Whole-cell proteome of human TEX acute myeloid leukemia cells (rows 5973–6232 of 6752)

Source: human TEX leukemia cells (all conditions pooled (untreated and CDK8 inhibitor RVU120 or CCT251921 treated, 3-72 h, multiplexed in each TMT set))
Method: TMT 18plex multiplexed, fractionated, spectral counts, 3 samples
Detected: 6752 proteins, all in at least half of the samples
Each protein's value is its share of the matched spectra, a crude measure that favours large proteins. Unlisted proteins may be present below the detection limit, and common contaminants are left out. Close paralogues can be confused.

| symbol | protein name | amount (ppm) | detected in |
| --- | --- | --- | --- |
| ZZZ3 | ZZ-type zinc finger-containing protein 3 | 18 | 3/3 |
| COA1 | Cytochrome c oxidase assembly factor 1 homolog | 18 | 3/3 |
| MFF | Mitochondrial fission factor | 18 | 3/3 |
| CENPM | Centromere protein M | 18 | 3/3 |
| CTIF | CBP80/20-dependent translation initiation factor | 18 | 3/3 |
| DAG1 | Dystroglycan 1 | 18 | 3/3 |
| ABHD5 | 1-acylglycerol-3-phosphate O-acyltransferase ABHD5 | 18 | 3/3 |
| SLC17A5 | Sialin | 18 | 3/3 |
| ZNF184 | Zinc finger protein 184 | 18 | 3/3 |
| KLHL9/KLHL13 | Kelch-like protein 9 | 18 | 3/3 |
| FCGR2A/FCGR2C | Low affinity immunoglobulin gamma Fc region receptor II-a | 18 | 3/3 |
| ANKRD12 | Ankyrin repeat domain-containing protein 12 | 18 | 3/3 |
| UBE2D1/UBE2D4 | Ubiquitin-conjugating enzyme E2 D1 | 18 | 3/3 |
| HSP90AA4P | Putative heat shock protein HSP 90-alpha A4 | 18 | 3/3 |
| MTA3 | Metastasis-associated protein MTA3 | 18 | 3/3 |
| PARP4 | Protein mono-ADP-ribosyltransferase PARP4 | 18 | 3/3 |
| LATS1 | Serine/threonine-protein kinase LATS1 | 18 | 3/3 |
| NOL7 | U3 small nucleolar RNA-associated protein NOL7 | 18 | 3/3 |
| BOLA3 | BolA-like protein 3 | 18 | 3/3 |
| C2orf49 | Ashwin | 18 | 3/3 |
| N4BP2 | NEDD4-binding protein 2 | 18 | 3/3 |
| RTN1 | Reticulon-1 | 18 | 3/3 |
| FKBP7 | Peptidyl-prolyl cis-trans isomerase FKBP7 | 18 | 3/3 |
| MAPK12 | Mitogen-activated protein kinase 12 | 18 | 3/3 |
| CEP290 | Centrosomal protein of 290 kDa | 18 | 3/3 |
| PLXNA1 | Plexin-A1 | 18 | 3/3 |
| FAM98C | Protein FAM98C | 18 | 3/3 |
| ZNF281 | Zinc finger protein 281 | 18 | 3/3 |
| UPRT | Uracil phosphoribosyltransferase homolog | 18 | 3/3 |
| ALG3 | Dol-P-Man:Man(5)GlcNAc(2)-PP-Dol alpha-1,3-mannosyltransferase | 18 | 3/3 |
| SNX20 | Sorting nexin-20 | 18 | 3/3 |
| PHF21A | PHD finger protein 21A | 18 | 3/3 |
| EMC6 | ER membrane protein complex subunit 6 | 18 | 3/3 |
| IRS2 | Insulin receptor substrate 2 | 18 | 3/3 |
| FBXO9 | F-box only protein 9 | 18 | 3/3 |
| PPT2 | Lysosomal thioesterase PPT2 | 18 | 3/3 |
| PIK3R3 | Phosphatidylinositol 3-kinase regulatory subunit gamma | 18 | 3/3 |
| OSTM1 | Osteopetrosis-associated transmembrane protein 1 | 18 | 3/3 |
| MYSM1 | Deubiquitinase MYSM1 | 18 | 3/3 |
| COMTD1 | Catechol O-methyltransferase domain-containing protein 1 | 18 | 3/3 |
| ZNF710/ZNF366 | Zinc finger protein 710 | 18 | 3/3 |
| FAM193A | Protein FAM193A | 18 | 3/3 |
| SOX12/SOX11/SOX4 | Transcription factor SOX-12 | 18 | 3/3 |
| KIF1B | Kinesin-like protein KIF1B | 18 | 3/3 |
| OBSL1 | Obscurin-like protein 1 | 18 | 3/3 |
| MGAM | Maltase-glucoamylase | 18 | 3/3 |
| TNIP2 | TNFAIP3-interacting protein 2 | 18 | 3/3 |
| GOSR2 | Golgi SNAP receptor complex member 2 | 18 | 3/3 |
| GLMP | Glycosylated lysosomal membrane protein | 18 | 3/3 |
| MTO1 | 5-taurinomethyluridine-[tRNA] synthase subunit MTO1, mitochondrial | 18 | 3/3 |
| CLK1 | Dual specificity protein kinase CLK1 | 18 | 3/3 |
| NEIL2 | Endonuclease 8-like 2 | 17 | 3/3 |
| DBN1 | Drebrin | 17 | 3/3 |
| DTWD1 | tRNA-uridine aminocarboxypropyltransferase 1 | 17 | 2/3 |
| RPP14 | Ribonuclease P protein subunit p14 | 15 | 2/3 |
| CHKA | Choline kinase alpha | 15 | 3/3 |
| CNNM4 | Metal transporter CNNM4 | 15 | 3/3 |
| RPS27L | Ribosomal protein eS27-like | 15 | 3/3 |
| TMEM230 | Transmembrane protein 230 | 15 | 3/3 |
| AGRN | Agrin | 15 | 2/3 |
| SUN1 | SUN domain-containing protein 1 | 15 | 2/3 |
| HMBOX1 | Homeobox-containing protein 1 | 15 | 2/3 |
| ZWINT | Outer kinetochore KNL1 complex subunit ZWINT | 15 | 3/3 |
| SLC26A6 | Solute carrier family 26 member 6 | 15 | 3/3 |
| ACSL6 | Long-chain-fatty-acid--CoA ligase 6 | 15 | 3/3 |
| MYBL2 | Myb-related protein B | 15 | 3/3 |
| ST18 | Suppression of tumorigenicity 18 protein | 15 | 3/3 |
| DNMBP | Dynamin-binding protein | 15 | 3/3 |
| CFL2 | Cofilin-2 | 15 | 3/3 |
| PEX13 | Peroxisomal membrane protein PEX13 | 15 | 3/3 |
| CD93/PCSK1N | Complement component C1q receptor | 15 | 3/3 |
| CCP110 | Centriolar coiled-coil protein of 110 kDa | 15 | 3/3 |
| BRCA1 | Breast cancer type 1 susceptibility protein | 15 | 3/3 |
| ATP11A | Phospholipid-transporting ATPase IH | 15 | 3/3 |
| ZNF850 | Zinc finger protein 850 | 15 | 3/3 |
| SPINDOC | Spindlin interactor and repressor of chromatin-binding protein | 15 | 3/3 |
| ZBED5 | Zinc finger BED domain-containing protein 5 | 15 | 3/3 |
| RAB13 | Ras-related protein Rab-13 | 15 | 3/3 |
| RNF10 | E3 ubiquitin-protein ligase RNF10 | 15 | 3/3 |
| SLC15A4 | Solute carrier family 15 member 4 | 15 | 3/3 |
| SLC39A7 | Zinc transporter SLC39A7 | 15 | 3/3 |
| ING2 | Inhibitor of growth protein 2 | 15 | 3/3 |
| NTN3/NTN1 | Netrin-3 | 15 | 3/3 |
| SFI1 | Protein SFI1 homolog | 15 | 3/3 |
| ZNF124 | Zinc finger protein 124 | 15 | 3/3 |
| SIGMAR1 | Sigma non-opioid intracellular receptor 1 | 15 | 3/3 |
| KAT14 | Cysteine-rich protein 2-binding protein | 15 | 3/3 |
| ZNF48/ZNF358 | Zinc finger protein 48 | 15 | 3/3 |
| GUCY1B1 | Guanylate cyclase soluble subunit beta-1 | 15 | 3/3 |
| RNF5 | E3 ubiquitin-protein ligase RNF5 | 15 | 3/3 |
| EEF1AKMT1 | EEF1A lysine methyltransferase 1 | 15 | 3/3 |
| TSR3 | 18S rRNA aminocarboxypropyltransferase | 15 | 3/3 |
| DNAH5 | Dynein axonemal heavy chain 5 | 15 | 3/3 |
| TBCEL | Tubulin-specific chaperone cofactor E-like protein | 15 | 3/3 |
| PTRH1 | Peptidyl-tRNA hydrolase | 15 | 3/3 |
| KCNV2 | Potassium voltage-gated channel subfamily V member 2 | 15 | 3/3 |
| HABP2 | Factor VII-activating protease | 15 | 3/3 |
| CLCNKA/CLCNKB | Chloride channel protein ClC-Ka | 15 | 3/3 |
| PIK3R6 | Phosphoinositide 3-kinase regulatory subunit 6 | 15 | 3/3 |
| ABRAXAS1 | BRCA1-A complex subunit Abraxas 1 | 15 | 3/3 |
| PPP2R3C | Serine/threonine-protein phosphatase 2A regulatory subunit B'' subunit gamma | 15 | 3/3 |
| NCBP2AS2 | Protein NCBP2AS2 | 15 | 3/3 |
| CHRAC1 | Chromatin accessibility complex protein 1 | 15 | 3/3 |
| C19orf12 | Protein C19orf12 | 15 | 3/3 |
| DNLZ | DNL-type zinc finger protein | 15 | 3/3 |
| TMEM131 | Transmembrane protein 131 | 15 | 3/3 |
| KDM4C | Lysine-specific demethylase 4C | 15 | 3/3 |
| IFT172 | Intraflagellar transport protein 172 homolog | 15 | 3/3 |
| STK17A | Serine/threonine-protein kinase 17A | 15 | 3/3 |
| CSNK1G3 | Casein kinase I isoform gamma-3 | 15 | 3/3 |
| CFAP36 | Cilia- and flagella-associated protein 36 | 15 | 3/3 |
| ABHD14A | Protein ABHD14A | 15 | 3/3 |
| MFSD8 | Major facilitator superfamily domain-containing protein 8 | 15 | 3/3 |
| TDG | G/T mismatch-specific thymine DNA glycosylase | 15 | 3/3 |
| TWSG1 | Twisted gastrulation protein homolog 1 | 15 | 3/3 |
| NEURL4 | Neuralized-like protein 4 | 15 | 3/3 |
| OPA3 | Optic atrophy 3 protein | 15 | 3/3 |
| YIPF4 | Protein YIPF4 | 15 | 3/3 |
| PLEKHM1 | Pleckstrin homology domain-containing family M member 1 | 15 | 3/3 |
| C1GALT1 | Glycoprotein-N-acetylgalactosamine 3-beta-galactosyltransferase 1 | 15 | 3/3 |
| RBM24/RBM38 | RNA-binding protein 24 | 15 | 3/3 |
| MTUS1 | Microtubule-associated tumor suppressor 1 | 15 | 3/3 |
| CCDC59 | Thyroid transcription factor 1-associated protein 26 | 15 | 3/3 |
| SPNS1 | Protein spinster homolog 1 | 15 | 3/3 |
| MARCHF5 | E3 ubiquitin-protein ligase MARCHF5 | 15 | 3/3 |
| GLRX2 | Glutaredoxin-2, mitochondrial | 15 | 3/3 |
| GBA2 | Non-lysosomal glucosylceramidase | 15 | 3/3 |
| TOX | Thymocyte selection-associated high mobility group box protein TOX | 15 | 3/3 |
| UBL7 | Ubiquitin-like protein 7 | 15 | 3/3 |
| DNAJC30 | DnaJ homolog subfamily C member 30, mitochondrial | 15 | 3/3 |
| CD58 | Lymphocyte function-associated antigen 3 | 15 | 3/3 |
| NQO1 | NAD(P)H dehydrogenase [quinone] 1 | 15 | 3/3 |
| CD37 | Leukocyte antigen CD37 | 15 | 3/3 |
| ABHD2 | Monoacylglycerol lipase ABHD2 | 15 | 3/3 |
| NDUFB2 | NADH dehydrogenase [ubiquinone] 1 beta subcomplex subunit 2, mitochondrial | 15 | 3/3 |
| FARP2 | FERM, ARHGEF and pleckstrin domain-containing protein 2 | 15 | 3/3 |
| ZFAND5 | AN1-type zinc finger protein 5 | 15 | 3/3 |
| TM7SF2 | Delta(14)-sterol reductase TM7SF2 | 15 | 3/3 |
| RAMP1 | Receptor activity-modifying protein 1 | 15 | 3/3 |
| SIGLEC6 | Sialic acid-binding Ig-like lectin 6 | 15 | 3/3 |
| AGPAT2 | 1-acyl-sn-glycerol-3-phosphate acyltransferase beta | 15 | 3/3 |
| AMY2A/AMY1B/AMY1C/… | Pancreatic alpha-amylase | 15 | 3/3 |
| GPR89A/GPR89B | Golgi pH regulator A | 15 | 3/3 |
| CBLL1 | E3 ubiquitin-protein ligase Hakai | 15 | 3/3 |
| PRKY/PRKX/TSSK3 | Putative serine/threonine-protein kinase PRKY | 15 | 3/3 |
| TCEA2 | Transcription elongation factor A protein 2 | 15 | 3/3 |
| MEF2D | Myocyte-specific enhancer factor 2D | 15 | 3/3 |
| TUBB4A | Tubulin beta-4A chain | 15 | 3/3 |
| DNM3 | Dynamin-3 | 15 | 3/3 |
| SMAD5 | Mothers against decapentaplegic homolog 5 | 15 | 3/3 |
| NUDT4 | Diphosphoinositol polyphosphate phosphohydrolase 2 | 15 | 3/3 |
| PPP3CC | Serine/threonine-protein phosphatase 2B catalytic subunit gamma isoform | 15 | 3/3 |
| CDK16 | Cyclin-dependent kinase 16 | 15 | 3/3 |
| PIGA | Phosphatidylinositol N-acetylglucosaminyltransferase subunit A | 15 | 3/3 |
| VHL | von Hippel-Lindau disease tumor suppressor | 15 | 3/3 |
| CENPA | Histone H3-like centromeric protein A | 15 | 3/3 |
| ZNF384 | Zinc finger protein 384 | 15 | 3/3 |
| DHRS1 | Dehydrogenase/reductase SDR family member 1 | 15 | 3/3 |
| OMA1 | Metalloendopeptidase OMA1, mitochondrial | 15 | 3/3 |
| GTF3C6 | General transcription factor 3C polypeptide 6 | 15 | 3/3 |
| TANK | TRAF family member-associated NF-kappa-B activator | 15 | 3/3 |
| NRGN | Neurogranin | 15 | 3/3 |
| ZSWIM2 | E3 ubiquitin-protein ligase ZSWIM2 | 15 | 3/3 |
| PNMA1 | Paraneoplastic antigen Ma1 | 15 | 3/3 |
| C1orf52 | UPF0690 protein C1orf52 | 15 | 3/3 |
| LYSMD2/LYSMD1 | LysM and putative peptidoglycan-binding domain-containing protein 2 | 15 | 3/3 |
| TMEM135 | Transmembrane protein 135 | 15 | 3/3 |
| UBE3D | E3 ubiquitin-protein ligase E3D | 15 | 3/3 |
| IRAK1 | Interleukin-1 receptor-associated kinase 1 | 15 | 3/3 |
| FRRS1 | Ferric-chelate reductase 1 | 15 | 3/3 |
| DCAF15 | DDB1- and CUL4-associated factor 15 | 15 | 3/3 |
| GPR107 | Protein GPR107 | 15 | 3/3 |
| RABL3 | Rab-like protein 3 | 15 | 3/3 |
| CALCRL | Calcitonin gene-related peptide type 1 receptor | 15 | 3/3 |
| SNAPC1 | snRNA-activating protein complex subunit 1 | 15 | 3/3 |
| HERPUD1 | Homocysteine-responsive endoplasmic reticulum-resident ubiquitin-like domain member 1 protein | 15 | 3/3 |
| DGCR6/DGCR6L | Protein DGCR6 | 15 | 3/3 |
| RBX1 | E3 ubiquitin-protein ligase RBX1 | 15 | 3/3 |
| SLC5A3 | Sodium/myo-inositol cotransporter | 15 | 3/3 |
| SLC9A7 | Sodium/hydrogen exchanger 7 | 15 | 3/3 |
| POLD4 | DNA polymerase delta subunit 4 | 15 | 3/3 |
| ZNF276 | Zinc finger protein 276 | 15 | 3/3 |
| ZNF639 | Zinc finger protein 639 | 15 | 3/3 |
| SETD5 | Histone-lysine N-methyltransferase SETD5 | 15 | 3/3 |
| FAM118A | Protein FAM118A | 15 | 3/3 |
| ZDHHC17 | Palmitoyltransferase ZDHHC17 | 15 | 3/3 |
| UBE2R2 | Ubiquitin-conjugating enzyme E2 R2 | 15 | 3/3 |
| RAP2C | Ras-related protein Rap-2c | 15 | 3/3 |
| RRAS | Ras-related protein R-Ras | 15 | 3/3 |
| YOD1 | Ubiquitin thioesterase OTU1 | 15 | 3/3 |
| HBQ1 | Hemoglobin subunit theta-1 | 15 | 3/3 |
| RP9 | Retinitis pigmentosa 9 protein | 15 | 3/3 |
| ZNF689 | Zinc finger protein 689 | 15 | 3/3 |
| FOXP4 | Forkhead box protein P4 | 15 | 3/3 |
| USP16 | Ubiquitin carboxyl-terminal hydrolase 16 | 15 | 3/3 |
| CD300A | CMRF35-like molecule 8 | 15 | 3/3 |
| TJAP1 | Tight junction-associated protein 1 | 15 | 3/3 |
| BIK | Bcl-2-interacting killer | 15 | 3/3 |
| POMT2 | Protein O-mannosyl-transferase 2 | 15 | 3/3 |
| MMACHC | Cyanocobalamin reductase / alkylcobalamin dealkylase | 15 | 3/3 |
| ZNF526 | Zinc finger protein 526 | 15 | 3/3 |
| ISOC1 | Isochorismatase domain-containing protein 1 | 15 | 3/3 |
| SNX30 | Sorting nexin-30 | 15 | 3/3 |
| METAP1D | Methionine aminopeptidase 1D, mitochondrial | 15 | 3/3 |
| CDC37L1 | Hsp90 co-chaperone Cdc37-like 1 | 15 | 3/3 |
| MMGT1 | ER membrane protein complex subunit 5 | 15 | 3/3 |
| JMY | Junction-mediating and -regulatory protein | 15 | 3/3 |
| ZCRB1 | Zinc finger CCHC-type and RNA-binding motif-containing protein 1 | 15 | 3/3 |
| GZF1 | GDNF-inducible zinc finger protein 1 | 15 | 3/3 |
| ADAT2 | tRNA-specific adenosine deaminase 2 | 15 | 3/3 |
| RBM18 | Probable RNA-binding protein 18 | 15 | 3/3 |
| TRAF4 | TNF receptor-associated factor 4 | 15 | 3/3 |
| NMT2 | Glycylpeptide N-tetradecanoyltransferase 2 | 15 | 2/3 |
| HASPIN | Serine/threonine-protein kinase haspin | 15 | 3/3 |
| TP53BP2/PPP1R13B | Apoptosis-stimulating of p53 protein 2 | 15 | 3/3 |
| RGL2 | Ral guanine nucleotide dissociation stimulator-like 2 | 15 | 3/3 |
| E4F1 | Transcription factor E4F1 | 15 | 3/3 |
| TDRKH | Tudor and KH domain-containing protein | 15 | 3/3 |
| CMC1 | COX assembly mitochondrial protein homolog | 15 | 3/3 |
| COQ4 | Ubiquinone biosynthesis protein COQ4 homolog, mitochondrial | 15 | 3/3 |
| ZBTB24/SALL3/SALL1 | Zinc finger and BTB domain-containing protein 24 | 15 | 3/3 |
| GATAD1 | GATA zinc finger domain-containing protein 1 | 15 | 3/3 |
| METTL2B/METTL2A | tRNA N(3)-cytidine methyltransferase METTL2B | 15 | 3/3 |
| TCHH | Trichohyalin | 15 | 3/3 |
| NFKBIE | NF-kappa-B inhibitor epsilon | 15 | 3/3 |
| DNAJC6 | Auxilin | 15 | 3/3 |
| CYBRD1 | Plasma membrane ascorbate-dependent reductase CYBRD1 | 15 | 3/3 |
| FADS1 | Acyl-CoA (8-3)-desaturase | 15 | 3/3 |
| ZNF613/ZNF614 | Zinc finger protein 613 | 15 | 3/3 |
| ZNHIT2 | Zinc finger HIT domain-containing protein 2 | 15 | 3/3 |
| TMEM181 | Transmembrane protein 181 | 15 | 3/3 |
| HMOX1 | Heme oxygenase 1 | 15 | 3/3 |
| LTB | Lymphotoxin-beta | 15 | 3/3 |
| RHOH | Rho-related GTP-binding protein RhoH | 15 | 3/3 |
| KIF18A | Kinesin-like protein KIF18A | 15 | 3/3 |
| CUSTOS | Protein CUSTOS | 15 | 3/3 |
| SIKE1 | Suppressor of IKBKE 1 | 15 | 3/3 |
| COL2A1 | Collagen alpha-1(II) chain | 15 | 3/3 |
| MTMR10 | Myotubularin-related protein 10 | 15 | 3/3 |
| PSMC3IP | Homologous-pairing protein 2 homolog | 15 | 3/3 |
| WDCP | WD repeat and coiled-coil-containing protein | 15 | 3/3 |
| NEMP1 | Nuclear envelope integral membrane protein 1 | 15 | 3/3 |
| ANKRD13D/ANKRD13B | Ankyrin repeat domain-containing protein 13D | 15 | 3/3 |
| TTC14 | Tetratricopeptide repeat protein 14 | 15 | 3/3 |
| PIPSL | Putative PIP5K1A and PSMD4-like protein | 15 | 3/3 |
| BIN1 | Myc box-dependent-interacting protein 1 | 15 | 3/3 |
| SLC37A4 | Glucose-6-phosphate exchanger SLC37A4 | 15 | 3/3 |
| UQCC4 | Ubiquinol-cytochrome c reductase complex assembly factor 4 | 15 | 3/3 |
| MAF1 | Repressor of RNA polymerase III transcription MAF1 homolog | 15 | 3/3 |
| RSPRY1 | RING finger and SPRY domain-containing protein 1 | 15 | 3/3 |
| DHDDS | Dehydrodolichyl diphosphate synthase complex subunit DHDDS | 15 | 3/3 |
| UBE2W | Ubiquitin-conjugating enzyme E2 W | 15 | 3/3 |
| VMA12 | Vacuolar ATPase assembly protein VMA12 | 15 | 3/3 |
| MSL1 | Male-specific lethal 1 homolog | 15 | 3/3 |
| RC3H1/RC3H2 | Roquin-1 | 15 | 3/3 |
| CCDC85C | Coiled-coil domain-containing protein 85C | 15 | 3/3 |
| MSRB2 | Methionine-R-sulfoxide reductase B2, mitochondrial | 15 | 3/3 |
| CBX6 | Chromobox protein homolog 6 | 15 | 3/3 |
| BTN3A3/BTN3A1/BTN3A2 | Butyrophilin subfamily 3 member A3 | 15 | 3/3 |
| TUSC2 | Tumor suppressor candidate 2 | 15 | 3/3 |